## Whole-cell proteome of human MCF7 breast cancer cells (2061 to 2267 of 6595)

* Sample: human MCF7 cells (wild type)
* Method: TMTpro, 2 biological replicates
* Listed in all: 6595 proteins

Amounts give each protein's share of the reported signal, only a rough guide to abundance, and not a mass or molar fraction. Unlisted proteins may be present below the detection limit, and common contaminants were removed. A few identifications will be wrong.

| rank | gene name | protein | abundance (%) |
| --- | --- | --- | --- |
| 2061 | CCDC6 | Coiled-coil domain-containing protein 6 | 0.013 |
| 2062 | P4HA1 | Prolyl 4-hydroxylase subunit alpha-1 | 0.013 |
| 2063 | HMCES | Abasic site processing protein HMCES | 0.013 |
| 2064 | MLYCD | Malonyl-CoA decarboxylase, mitochondrial | 0.013 |
| 2065 | MRPS10 | Small ribosomal subunit protein uS10m | 0.013 |
| 2066 | MAT2B | Methionine adenosyltransferase 2 subunit beta | 0.013 |
| 2067 | CCDC124 | Coiled-coil domain-containing protein 124 | 0.013 |
| 2068 | PURB | Transcriptional regulator protein Pur-beta | 0.013 |
| 2069 | TAF10 | Transcription initiation factor TFIID subunit 10 | 0.013 |
| 2070 | FAM83H | Protein FAM83H | 0.013 |
| 2071 | SETD3 | Actin-histidine N-methyltransferase | 0.013 |
| 2072 | PAFAH1B3 | Platelet-activating factor acetylhydrolase IB subunit alpha1 | 0.013 |
| 2073 | PRKRA | Interferon-inducible double-stranded RNA-dependent protein kinase activator A | 0.013 |
| 2074 | TPMT | Thiopurine S-methyltransferase | 0.013 |
| 2075 | TTC1 | Tetratricopeptide repeat protein 1 | 0.013 |
| 2076 | SNX27 | Sorting nexin-27 | 0.013 |
| 2077 | MMS19 | MMS19 nucleotide excision repair protein homolog | 0.013 |
| 2078 | TXNL1 | Thioredoxin-like protein 1 | 0.013 |
| 2079 | NDUFAB1 | Acyl carrier protein, mitochondrial | 0.013 |
| 2080 | TACC3 | Transforming acidic coiled-coil-containing protein 3 | 0.013 |
| 2081 | GMPPA | Mannose-1-phosphate guanylyltransferase regulatory subunit alpha | 0.013 |
| 2082 | SF3B6 | Splicing factor 3B subunit 6 | 0.013 |
| 2083 | BPNT2 | Golgi-resident adenosine 3',5'-bisphosphate 3'-phosphatase | 0.013 |
| 2084 | LRRC1 | Leucine-rich repeat-containing protein 1 | 0.013 |
| 2085 | PRPSAP2 | Phosphoribosyl pyrophosphate synthase-associated protein 2 | 0.013 |
| 2086 | GNL2 | Nucleolar GTP-binding protein 2 | 0.013 |
| 2087 | RNF25 | E3 ubiquitin-protein ligase RNF25 | 0.013 |
| 2088 | MYO5B | Unconventional myosin-Vb | 0.013 |
| 2089 | CIP2A | Protein CIP2A | 0.013 |
| 2090 | HSPBP1 | Hsp70-binding protein 1 | 0.013 |
| 2091 | CYB5A | Cytochrome b5 | 0.013 |
| 2092 | TP53RK | EKC/KEOPS complex subunit TP53RK | 0.013 |
| 2093 | CORO7 | Coronin-7 | 0.013 |
| 2094 | TARS2 | Threonine--tRNA ligase, mitochondrial | 0.013 |
| 2095 | SCYL2 | SCY1-like protein 2 | 0.013 |
| 2096 | CAPNS1 | Calpain small subunit 1 | 0.013 |
| 2097 | CIAPIN1 | Anamorsin | 0.013 |
| 2098 | FXR1 | RNA-binding protein FXR1 | 0.013 |
| 2099 | GATAD2A | Transcriptional repressor p66-alpha | 0.013 |
| 2100 | CHUK | Inhibitor of nuclear factor kappa-B kinase subunit alpha | 0.013 |
| 2101 | HLTF | Helicase-like transcription factor | 0.013 |
| 2102 | TOM1L2 | TOM1-like protein 2 | 0.013 |
| 2103 | ELP3 | Elongator complex protein 3 | 0.013 |
| 2104 | RETSAT | All-trans-retinol 13,14-reductase | 0.013 |
| 2105 | DNPEP | Aspartyl aminopeptidase | 0.013 |
| 2106 | UBXN4 | UBX domain-containing protein 4 | 0.013 |
| 2107 | PPM1A | Protein phosphatase 1A | 0.013 |
| 2108 | FMR1 | Fragile X messenger ribonucleoprotein 1 | 0.013 |
| 2109 | NCOR1 | Nuclear receptor corepressor 1 | 0.013 |
| 2110 | HEBP2 | Heme-binding protein 2 | 0.013 |
| 2111 | HEXA | Beta-hexosaminidase subunit alpha | 0.013 |
| 2112 | SLC25A22 | Mitochondrial glutamate carrier 1 | 0.013 |
| 2113 | CDK4 | Cyclin-dependent kinase 4 | 0.013 |
| 2114 | MAD1L1 | Mitotic spindle assembly checkpoint protein MAD1 | 0.013 |
| 2115 | COPS3 | COP9 signalosome complex subunit 3 | 0.013 |
| 2116 | PCF11 | Pre-mRNA cleavage complex 2 protein Pcf11 | 0.013 |
| 2117 | CXorf38 | Uncharacterized protein CXorf38 | 0.012 |
| 2118 | ERO1A | ERO1-like protein alpha | 0.012 |
| 2119 | SRI | Sorcin | 0.012 |
| 2120 | BNIP1 | Vesicle transport protein SEC20 | 0.012 |
| 2121 | SEC24B | Protein transport protein Sec24B | 0.012 |
| 2122 | NACA | Nascent polypeptide-associated complex subunit alpha | 0.012 |
| 2123 | RBM27 | RNA-binding protein 27 | 0.012 |
| 2124 | MED17 | Mediator of RNA polymerase II transcription subunit 17 | 0.012 |
| 2125 | PELP1 | Proline-, glutamic acid- and leucine-rich protein 1 | 0.012 |
| 2126 | TIMELESS | Protein timeless homolog | 0.012 |
| 2127 | PDCD6 | Programmed cell death protein 6 | 0.012 |
| 2128 | ACSS1 | Acetyl-coenzyme A synthetase 2-like, mitochondrial | 0.012 |
| 2129 | DUT | Deoxyuridine 5'-triphosphate nucleotidohydrolase, mitochondrial | 0.012 |
| 2130 | SCYL3 | Protein-associating with the carboxyl-terminal domain of ezrin | 0.012 |
| 2131 | ETFDH | Electron transfer flavoprotein-ubiquinone oxidoreductase, mitochondrial | 0.012 |
| 2132 | COG3 | Conserved oligomeric Golgi complex subunit 3 | 0.012 |
| 2133 | RPL36 | Large ribosomal subunit protein eL36 | 0.012 |
| 2134 | PITPNB | Phosphatidylinositol transfer protein beta isoform | 0.012 |
| 2135 | CMTR1 | Cap-specific mRNA (nucleoside-2'-O-)-methyltransferase 1 | 0.012 |
| 2136 | PARVA | Alpha-parvin | 0.012 |
| 2137 | TARS3 | Threonine--tRNA ligase 2, cytoplasmic | 0.012 |
| 2138 | ALCAM | CD166 antigen | 0.012 |
| 2139 | PBDC1 | Protein PBDC1 | 0.012 |
| 2140 | MRPL14 | Large ribosomal subunit protein uL14m | 0.012 |
| 2141 | SNTB2 | Beta-2-syntrophin | 0.012 |
| 2142 | POLDIP3 | Polymerase delta-interacting protein 3 | 0.012 |
| 2143 | MICOS13 | MICOS complex subunit MIC13 | 0.012 |
| 2144 | BRAT1 | Integrator complex assembly factor BRAT1 | 0.012 |
| 2145 | METTL16 | RNA N(6)-adenosine-methyltransferase METTL16 | 0.012 |
| 2146 | BTF3L4 | Transcription factor BTF3 homolog 4 | 0.012 |
| 2147 | STK39 | STE20/SPS1-related proline-alanine-rich protein kinase | 0.012 |
| 2148 | MPC2 | Mitochondrial pyruvate carrier 2 | 0.012 |
| 2149 | RTCA | RNA 3'-terminal phosphate cyclase | 0.012 |
| 2150 | BRD4 | Bromodomain-containing protein 4 | 0.012 |
| 2151 | MREG | Melanoregulin | 0.012 |
| 2152 | PIGT | GPI-anchor transamidase component PIGT | 0.012 |
| 2153 | AUH | Methylglutaconyl-CoA hydratase, mitochondrial | 0.012 |
| 2154 | TIAL1 | Nucleolysin TIAR | 0.012 |
| 2155 | CBR3 | Carbonyl reductase [NADPH] 3 | 0.012 |
| 2156 | LZIC | Protein LZIC | 0.012 |
| 2157 | PPP2R5D | Serine/threonine-protein phosphatase 2A 56 kDa regulatory subunit delta isoform | 0.012 |
| 2158 | FAM98B | Protein FAM98B | 0.012 |
| 2159 | HMGB2 | High mobility group protein B2 | 0.012 |
| 2160 | MRPL13 | Large ribosomal subunit protein uL13m | 0.012 |
| 2161 | STX5 | Syntaxin-5 | 0.012 |
| 2162 | MADD | MAP kinase-activating death domain protein | 0.012 |
| 2163 | ATG16L1 | Autophagy-related protein 16-1 | 0.012 |
| 2164 | ARHGAP17 | Rho GTPase-activating protein 17 | 0.012 |
| 2165 | TRMT5 | tRNA (guanine(37)-N(1))-methyltransferase | 0.012 |
| 2166 | GTF2E2 | Transcription initiation factor IIE subunit beta | 0.012 |
| 2167 | HMGCL | Hydroxymethylglutaryl-CoA lyase, mitochondrial | 0.012 |
| 2168 | FNTA | Protein farnesyltransferase/geranylgeranyltransferase type-1 subunit alpha | 0.012 |
| 2169 | ZC3H11A | Zinc finger CCCH domain-containing protein 11A | 0.012 |
| 2170 | QSOX2 | Sulfhydryl oxidase 2 | 0.012 |
| 2171 | OSBPL2 | Oxysterol-binding protein-related protein 2 | 0.012 |
| 2172 | ANAPC5 | Anaphase-promoting complex subunit 5 | 0.012 |
| 2173 | PALS1 | Protein PALS1 | 0.012 |
| 2174 | UBAC1 | Ubiquitin-associated domain-containing protein 1 | 0.012 |
| 2175 | RPL27 | Large ribosomal subunit protein eL27 | 0.012 |
| 2176 | GRHPR | Glyoxylate reductase/hydroxypyruvate reductase | 0.012 |
| 2177 | PQBP1 | Polyglutamine-binding protein 1 | 0.012 |
| 2178 | NOL6 | Nucleolar protein 6 | 0.012 |
| 2179 | ZNF217 | Zinc finger protein 217 | 0.012 |
| 2180 | SFXN2 | Sideroflexin-2 | 0.012 |
| 2181 | NT5C2 | Cytosolic purine 5'-nucleotidase | 0.012 |
| 2182 | ALDH16A1 | Aldehyde dehydrogenase family 16 member A1 | 0.012 |
| 2183 | DHCR7 | 7-dehydrocholesterol reductase | 0.012 |
| 2184 | DHFR | Dihydrofolate reductase | 0.012 |
| 2185 | LARP4 | La-related protein 4 | 0.012 |
| 2186 | CDK12 | Cyclin-dependent kinase 12 | 0.012 |
| 2187 | SULT2B1 | Sulfotransferase 2B1 | 0.012 |
| 2188 | LPCAT3 | Lysophospholipid acyltransferase 5 | 0.012 |
| 2189 | BMS1 | Ribosome biogenesis protein BMS1 homolog | 0.012 |
| 2190 | ENSA | Alpha-endosulfine | 0.012 |
| 2191 | PEX11B | Peroxisomal membrane protein 11B | 0.012 |
| 2192 | DHRS7 | Dehydrogenase/reductase SDR family member 7 | 0.012 |
| 2193 | CETN2 | Centrin-2 | 0.012 |
| 2194 | TRIM16 | Tripartite motif-containing protein 16 | 0.012 |
| 2195 | RBBP6 | E3 ubiquitin-protein ligase RBBP6 | 0.012 |
| 2196 | GATD3B | Putative glutamine amidotransferase-like class 1 domain-containing protein 3B, mitochondrial | 0.012 |
| 2197 | ALG1 | Chitobiosyldiphosphodolichol beta-mannosyltransferase | 0.012 |
| 2198 | SAR1A | Small COPII coat GTPase SAR1A | 0.012 |
| 2199 | VPS50 | Syndetin | 0.012 |
| 2200 | PPM1B | Protein phosphatase 1B | 0.012 |
| 2201 | MPI | Mannose-6-phosphate isomerase | 0.012 |
| 2202 | NAA10 | N-alpha-acetyltransferase 10 | 0.012 |
| 2203 | GOLPH3 | Golgi phosphoprotein 3 | 0.012 |
| 2204 | ELP2 | Elongator complex protein 2 | 0.012 |
| 2205 | RAB2A | Ras-related protein Rab-2A | 0.012 |
| 2206 | ACBD5 | Acyl-CoA-binding domain-containing protein 5 | 0.012 |
| 2207 | MIDEAS | Mitotic deacetylase-associated SANT domain protein | 0.012 |
| 2208 | CYC1 | Cytochrome c1, heme protein, mitochondrial | 0.012 |
| 2209 | TOMM7 | Mitochondrial import receptor subunit TOM7 homolog | 0.012 |
| 2210 | WDR18 | WD repeat-containing protein 18 | 0.012 |
| 2211 | LAMTOR1 | Ragulator complex protein LAMTOR1 | 0.012 |
| 2212 | ELOB | Elongin-B | 0.012 |
| 2213 | DMAC2L | ATP synthase subunit s, mitochondrial | 0.012 |
| 2214 | UBE2T | Ubiquitin-conjugating enzyme E2 T | 0.012 |
| 2215 | RALGAPB | Ral GTPase-activating protein subunit beta | 0.012 |
| 2216 | FYCO1 | FYVE and coiled-coil domain-containing protein 1 | 0.012 |
| 2217 | TRAPPC3 | Trafficking protein particle complex subunit 3 | 0.012 |
| 2218 | ADSL | Adenylosuccinate lyase | 0.012 |
| 2219 | UBFD1 | Ubiquitin domain-containing protein UBFD1 | 0.012 |
| 2220 | SETD7 | Histone-lysine N-methyltransferase SETD7 | 0.012 |
| 2221 | PHF10 | PHD finger protein 10 | 0.012 |
| 2222 | GSTZ1 | Maleylacetoacetate isomerase | 0.012 |
| 2223 | GMFB | Glia maturation factor beta | 0.012 |
| 2224 | POLR2D | DNA-directed RNA polymerase II subunit RPB4 | 0.012 |
| 2225 | TCF25 | Ribosome quality control complex subunit TCF25 | 0.012 |
| 2226 | MORC3 | MORC family CW-type zinc finger protein 3 | 0.012 |
| 2227 | IRGQ | Immunity-related GTPase family Q protein | 0.012 |
| 2228 | ATAD1 | Outer mitochondrial transmembrane helix translocase | 0.012 |
| 2229 | MAPK1 | Mitogen-activated protein kinase 1 | 0.012 |
| 2230 | FASTKD2 | FAST kinase domain-containing protein 2, mitochondrial | 0.012 |
| 2231 | RPIA | Ribose-5-phosphate isomerase | 0.012 |
| 2232 | GOLGA1 | Golgin subfamily A member 1 | 0.012 |
| 2233 | ECHDC1 | Ethylmalonyl-CoA decarboxylase | 0.012 |
| 2234 | PEA15 | Astrocytic phosphoprotein PEA-15 | 0.012 |
| 2235 | EXOSC2 | Exosome complex component RRP4 | 0.012 |
| 2236 | PTRH2 | Peptidyl-tRNA hydrolase 2, mitochondrial | 0.012 |
| 2237 | UFM1 | Ubiquitin-fold modifier 1 | 0.012 |
| 2238 | OCRL | Inositol polyphosphate 5-phosphatase OCRL | 0.012 |
| 2239 | YTHDC2 | 3'-5' RNA helicase YTHDC2 | 0.012 |
| 2240 | NUDT2 | Bis(5'-nucleosyl)-tetraphosphatase [asymmetrical] | 0.012 |
| 2241 | PPIE | Peptidyl-prolyl cis-trans isomerase E | 0.012 |
| 2242 | SMPD4 | Sphingomyelin phosphodiesterase 4 | 0.012 |
| 2243 | LASP1 | LIM and SH3 domain protein 1 | 0.012 |
| 2244 | DYNC1LI2 | Cytoplasmic dynein 1 light intermediate chain 2 | 0.012 |
| 2245 | MSH3 | DNA mismatch repair protein Msh3 | 0.012 |
| 2246 | CRYL1 | Lambda-crystallin homolog | 0.012 |
| 2247 | RAD23A | UV excision repair protein RAD23 homolog A | 0.012 |
| 2248 | RBBP7 | Histone-binding protein RBBP7 | 0.012 |
| 2249 | LAMP2 | Lysosome-associated membrane glycoprotein 2 | 0.012 |
| 2250 | ABCB10 | ATP-binding cassette sub-family B member 10, mitochondrial | 0.012 |
| 2251 | TMEM214 | Transmembrane protein 214 | 0.012 |
| 2252 | SH3GLB1 | Endophilin-B1 | 0.012 |
| 2253 | AP1S1 | AP-1 complex subunit sigma-1A | 0.012 |
| 2254 | SQLE | Squalene monooxygenase | 0.012 |
| 2255 | NBN | Nibrin | 0.012 |
| 2256 | UQCRB | Cytochrome b-c1 complex subunit 7 | 0.012 |
| 2257 | FARP1 | FERM, ARHGEF and pleckstrin domain-containing protein 1 | 0.012 |
| 2258 | MPHOSPH8 | M-phase phosphoprotein 8 | 0.012 |
| 2259 | LEMD3 | Inner nuclear membrane protein Man1 | 0.012 |
| 2260 | WDR73 | Integrator complex assembly factor WDR73 | 0.012 |
| 2261 | CAAP1 | Caspase activity and apoptosis inhibitor 1 | 0.012 |
| 2262 | UBA3 | NEDD8-activating enzyme E1 catalytic subunit | 0.012 |
| 2263 | PPP1R37 | Protein phosphatase 1 regulatory subunit 37 | 0.012 |
| 2264 | PAXBP1 | PAX3- and PAX7-binding protein 1 | 0.012 |
| 2265 | ARPC5 | Actin-related protein 2/3 complex subunit 5 | 0.012 |
| 2266 | F11R | Junctional adhesion molecule A | 0.012 |
| 2267 | DAG1 | Dystroglycan 1 | 0.012 |